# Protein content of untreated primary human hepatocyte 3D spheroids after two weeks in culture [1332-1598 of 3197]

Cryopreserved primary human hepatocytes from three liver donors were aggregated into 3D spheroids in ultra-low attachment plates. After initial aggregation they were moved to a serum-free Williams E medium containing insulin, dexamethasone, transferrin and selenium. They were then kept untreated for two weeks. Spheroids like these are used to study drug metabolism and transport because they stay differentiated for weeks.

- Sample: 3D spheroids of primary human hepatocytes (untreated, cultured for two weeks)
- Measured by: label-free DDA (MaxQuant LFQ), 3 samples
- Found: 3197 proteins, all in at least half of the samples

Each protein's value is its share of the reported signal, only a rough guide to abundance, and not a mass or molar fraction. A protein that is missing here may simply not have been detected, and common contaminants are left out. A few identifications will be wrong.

- PTGR3 [Q8N4Q0]  84 ppm
- FASTKD5 [Q7L8L6]  84 ppm
- RPS27 [P42677]  83 ppm
- NDUFB1 [O75438]  83 ppm
- GPX4 [P36969]  83 ppm
- DNAJC11 [Q9NVH1]  83 ppm
- ARL8B [Q9NVJ2]  83 ppm
- TXNDC12 [O95881]  83 ppm
- RMDN2 [Q96LZ7]  83 ppm
- C1S [P09871]  83 ppm
- UBE2N/UBE2NL [P61088]  83 ppm
- DDB1 [Q16531]  82 ppm
- NAGA [P17050]  82 ppm
- NEDD8 [Q15843]  82 ppm
- TNPO1 [Q92973]  82 ppm
- ELOC [Q15369]  82 ppm
- MAPRE2 [Q15555]  82 ppm
- NSF [P46459]  82 ppm
- ALDH18A1 [P54886]  82 ppm
- PALMD [Q9NP74]  82 ppm
- PRPSAP1 [Q14558]  82 ppm
- GSS [P48637]  82 ppm
- RPL24 [P83731]  81 ppm
- DDX3X [O00571]  81 ppm
- ARL1 [P40616]  81 ppm
- MTX1 [Q13505]  81 ppm
- OPLAH [O14841]  81 ppm
- NUTF2 [P61970]  81 ppm
- GSTP1 [P09211]  81 ppm
- COPS5 [Q92905]  81 ppm
- IDH3G [P51553]  81 ppm
- RMDN3 [Q96TC7]  81 ppm
- GGCX [P38435]  81 ppm
- OSBP [P22059]  80 ppm
- DDX42 [Q86XP3]  80 ppm
- ALCAM [Q13740]  80 ppm
- SMC4 [Q9NTJ3]  80 ppm
- UFM1 [P61960]  80 ppm
- SAFB [Q15424]  80 ppm
- LRP1 [Q07954]  80 ppm
- ARSD [P51689]  79 ppm
- FUCA1 [P04066]  79 ppm
- TM9SF3 [Q9HD45]  79 ppm
- HDDC3 [Q8N4P3]  79 ppm
- PITPNA [Q00169]  79 ppm
- GCN1 [Q92616]  79 ppm
- SEC24C [P53992]  79 ppm
- CAPG [P40121]  79 ppm
- DNAJB11 [Q9UBS4]  79 ppm
- TFAM [Q00059]  78 ppm
- LRPAP1 [P30533]  78 ppm
- TSKU [Q8WUA8]  78 ppm
- LDHB [P07195]  78 ppm
- FABP5 [Q01469]  78 ppm
- MECR [Q9BV79]  78 ppm
- PPIL1 [Q9Y3C6]  78 ppm
- ATP6V1B2 [P21281]  78 ppm
- VPS29 [Q9UBQ0]  77 ppm
- NUDC [Q9Y266]  77 ppm
- PLS1 [Q14651]  77 ppm
- SGPL1 [O95470]  77 ppm
- PLD3 [Q8IV08]  77 ppm
- AP1M1 [Q9BXS5]  77 ppm
- FXN [Q16595]  77 ppm
- SACM1L [Q9NTJ5]  77 ppm
- METAP2 [P50579]  77 ppm
- DDX19B [Q9UMR2]  77 ppm
- KYNU [Q16719]  77 ppm
- MTX2 [O75431]  76 ppm
- RHOT2 [Q8IXI1]  76 ppm
- DST [Q03001]  76 ppm
- CFB [P00751]  76 ppm
- TSTD1 [Q8NFU3]  76 ppm
- RAP2C [Q9Y3L5]  76 ppm
- GCLM [P48507]  76 ppm
- RALY [Q9UKM9]  76 ppm
- CARS1 [P49589]  75 ppm
- SNX3 [O60493]  75 ppm
- NUBP2 [Q9Y5Y2]  75 ppm
- COQ6 [Q9Y2Z9]  75 ppm
- UBQLN1 [Q9UMX0]  75 ppm
- SNX2 [O60749]  75 ppm
- PEX14 [O75381]  75 ppm
- PHPT1 [Q9NRX4]  75 ppm
- GART [P22102]  75 ppm
- PKP2 [Q99959]  74 ppm
- GFM1 [Q96RP9]  74 ppm
- TJP2 [Q9UDY2]  74 ppm
- TPM2 [P07951]  74 ppm
- NDUFS8 [O00217]  74 ppm
- EIF3K [Q9UBQ5]  74 ppm
- SF3B1 [O75533]  74 ppm
- LRRFIP1 [Q32MZ4]  74 ppm
- SLC16A2 [P36021]  74 ppm
- MTARC1 [Q5VT66]  74 ppm
- P4HA1 [P13674]  74 ppm
- CLPX [O76031]  74 ppm
- SULT1A2 [P50226]  74 ppm
- FXR1 [P51114]  74 ppm
- ABCB10 [Q9NRK6]  73 ppm
- NDUFB4 [O95168]  73 ppm
- IFITM3 [Q01628]  73 ppm
- MAGOH/MAGOHB [P61326]  73 ppm
- GFUS [Q13630]  73 ppm
- MRPL46 [Q9H2W6]  73 ppm
- NAT8 [Q9UHE5]  73 ppm
- ATAD1 [Q8NBU5]  73 ppm
- UFL1 [O94874]  73 ppm
- PRPF8 [Q6P2Q9]  72 ppm
- NDUFS4 [O43181]  72 ppm
- COQ5 [Q5HYK3]  72 ppm
- PLIN3 [O60664]  72 ppm
- SUMF2 [Q8NBJ7]  72 ppm
- NAP1L1 [P55209]  72 ppm
- COA6 [Q5JTJ3]  72 ppm
- NDUFAB1 [O14561]  72 ppm
- DYNC1I2 [Q13409]  72 ppm
- HNRNPUL1 [Q9BUJ2]  72 ppm
- IFIT1 [P09914]  72 ppm
- NDUFA6 [P56556]  72 ppm
- BTF3 [P20290]  72 ppm
- CBR3 [O75828]  71 ppm
- AGK [Q53H12]  71 ppm
- FDFT1 [P37268]  71 ppm
- EIF2S2 [P20042]  71 ppm
- VAMP3/VAMP2 [Q15836]  71 ppm
- SRP68 [Q9UHB9]  71 ppm
- SQLE [Q14534]  71 ppm
- PRG4 [Q92954]  71 ppm
- COL1A2 [P08123]  71 ppm
- NAP1L4 [Q99733]  71 ppm
- VAV2 [P52735]  71 ppm
- EIF3G [O75821]  71 ppm
- MAT2A [P31153]  70 ppm
- AP2M1 [Q96CW1]  70 ppm
- MYG1 [Q9HB07]  70 ppm
- SLCO1B1 [Q9Y6L6]  70 ppm
- OXSM [Q9NWU1]  70 ppm
- PDAP1 [Q13442]  70 ppm
- TWF1 [Q12792]  70 ppm
- CLINT1 [Q14677]  70 ppm
- M6PR [P20645]  70 ppm
- KNTC1 [P50748]  70 ppm
- COQ3 [Q9NZJ6]  70 ppm
- PARP1 [P09874]  70 ppm
- FUBP3 [Q96I24]  70 ppm
- CHCHD2/CHCHD2P9 [Q9Y6H1]  70 ppm
- VAMP8 [Q9BV40]  69 ppm
- VASP [P50552]  69 ppm
- C8G [P07360]  69 ppm
- NOMO3/NOMO2 [P69849]  69 ppm
- TTLL12 [Q14166]  69 ppm
- PPCS [Q9HAB8]  69 ppm
- HACD2 [Q6Y1H2]  69 ppm
- MARCKS [P29966]  69 ppm
- PMPCA [Q10713]  69 ppm
- STIM1 [Q13586]  69 ppm
- HAO2 [Q9NYQ3]  69 ppm
- MAN2A1 [Q16706]  69 ppm
- IGFBP2 [P18065]  69 ppm
- SNRPD2 [P62316]  69 ppm
- GTPBP3 [Q969Y2]  69 ppm
- CCS [O14618]  69 ppm
- ADSS1 [Q8N142]  69 ppm
- DBNL [Q9UJU6]  69 ppm
- ABRACL [Q9P1F3]  68 ppm
- CTSH [P09668]  68 ppm
- SRSF2 [Q01130]  68 ppm
- EFHD1 [Q9BUP0]  68 ppm
- HKDC1 [Q2TB90]  68 ppm
- TOMM20 [Q15388]  68 ppm
- KGD4 [P82909]  68 ppm
- RBM8A [Q9Y5S9]  68 ppm
- SLC67A1 [Q96BI1]  68 ppm
- RAD50 [Q92878]  68 ppm
- FUNDC2 [Q9BWH2]  68 ppm
- PPP1R7 [Q15435]  68 ppm
- GET3 [O43681]  68 ppm
- RAB1A [P62820]  68 ppm
- TOM1 [O60784]  67 ppm
- F9 [P00740]  67 ppm
- MPP2 [Q14168]  67 ppm
- SMC1A [Q14683]  67 ppm
- CRK [P46108]  67 ppm
- ATAD3B [Q5T9A4]  67 ppm
- SEC24A [O95486]  67 ppm
- NDUFB9 [Q9Y6M9]  67 ppm
- EIF3F [O00303]  67 ppm
- TPD52L2 [O43399]  67 ppm
- FKBP4 [Q02790]  67 ppm
- TBC1D15 [Q8TC07]  67 ppm
- XDH [P47989]  67 ppm
- S100A16 [Q96FQ6]  66 ppm
- EIF3C/EIF3CL [Q99613]  66 ppm
- AHSG [P02765]  66 ppm
- TJP1 [Q07157]  66 ppm
- HSD3B7 [Q9H2F3]  66 ppm
- OS9 [Q13438]  66 ppm
- INF2 [Q27J81]  65 ppm
- SNRNP70 [P08621]  65 ppm
- BUB3 [O43684]  65 ppm
- MMAA [Q8IVH4]  65 ppm
- ZMPSTE24 [O75844]  65 ppm
- PDLIM2 [Q96JY6]  65 ppm
- SULT1B1 [O43704]  65 ppm
- CCDC51 [Q96ER9]  64 ppm
- CYP2C18 [P33260]  64 ppm
- PLPBP [O94903]  64 ppm
- UBXN4 [Q92575]  64 ppm
- IMPDH2 [P12268]  64 ppm
- PRPF19 [Q9UMS4]  64 ppm
- LPGAT1 [Q92604]  64 ppm
- RBBP4 [Q09028]  64 ppm
- LPP [Q93052]  64 ppm
- PAFAH1B1 [P43034]  64 ppm
- FLOT1 [O75955]  64 ppm
- CAPRIN1 [Q14444]  64 ppm
- POFUT1 [Q9H488]  63 ppm
- HTRA1 [Q92743]  63 ppm
- GGT1/GGT2P/GGT3P [P19440]  63 ppm
- TNKS1BP1 [Q9C0C2]  63 ppm
- HMGB3 [O15347]  63 ppm
- BAX [Q07812]  63 ppm
- TOLLIP [Q9H0E2]  63 ppm
- NDUFS5 [O43920]  63 ppm
- ABCB11 [O95342]  63 ppm
- AMT [P48728]  63 ppm
- EIF3L [Q9Y262]  63 ppm
- ACOT12 [Q8WYK0]  63 ppm
- SCAMP2 [O15127]  63 ppm
- ARHGAP1 [Q07960]  63 ppm
- SERPINB6 [P35237]  63 ppm
- SDHC [Q99643]  63 ppm
- RBKS [Q9H477]  63 ppm
- GJB1 [P08034]  63 ppm
- SF3B3 [Q15393]  62 ppm
- FAM114A1 [Q8IWE2]  62 ppm
- CZIB [Q9NWV4]  62 ppm
- TPP2 [P29144]  62 ppm
- PREB [Q9HCU5]  62 ppm
- L2HGDH [Q9H9P8]  62 ppm
- PIR [O00625]  62 ppm
- CDH1 [P12830]  62 ppm
- QPRT [Q15274]  62 ppm
- SCO1 [O75880]  62 ppm
- ARL6IP1 [Q15041]  62 ppm
- BBOX1 [O75936]  62 ppm
- HPRT1 [P00492]  62 ppm
- TARDBP [Q13148]  62 ppm
- TRAM1 [Q15629]  62 ppm
- GCK [P35557]  61 ppm
- IPO5 [O00410]  61 ppm
- ERAP1 [Q9NZ08]  61 ppm
- RUVBL1 [Q9Y265]  61 ppm
- CTBP1 [Q13363]  61 ppm
- PSMD8 [P48556]  61 ppm
- SYNJ2BP [P57105]  61 ppm
- INHBE [P58166]  61 ppm
- NAXE [Q8NCW5]  61 ppm
- NUDT9 [Q9BW91]  61 ppm
- BCL2L13 [Q9BXK5]  61 ppm
- MPDZ [O75970]  61 ppm
- SERPINB8 [P50452]  61 ppm
- TUBA1C [Q9BQE3]  61 ppm
- PDCD6 [O75340]  61 ppm
- SNX9 [Q9Y5X1]  61 ppm
- CASK [O14936]  61 ppm